== PF3D7_0305800, P-loop containing nucleoside triphosphate hydrolase, putative, Plasmodium falciparum ==

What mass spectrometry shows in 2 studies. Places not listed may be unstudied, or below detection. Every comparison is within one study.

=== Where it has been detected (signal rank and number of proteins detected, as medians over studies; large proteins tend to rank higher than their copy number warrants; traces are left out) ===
stage V gametocytes | #850 of 2300 (1 study)
cultured cells | #2400 of 4100 (1 study)

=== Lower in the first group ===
GID2 knockout vs wild type, in Plasmodium falciparum parasites in cultured human red blood cells, whole cell lysate: 3.9-fold (n=5)
GD1 knockout vs wild type, day 5, in Plasmodium falciparum gametocytes in cultured human red blood cells: 1.5-fold (n=5)
DPL deletion vs wild type, day 6, in Plasmodium falciparum IGP2 gametocytes in cultured human red blood cells: 7.3-fold (n=4)
DPL deletion vs wild type, day 9, in Plasmodium falciparum IGP2 gametocytes in cultured human red blood cells: 8.9-fold (n=4)
DPL deletion vs wild type, day 12, in Plasmodium falciparum IGP2 gametocytes in cultured human red blood cells: 12-fold (n=4)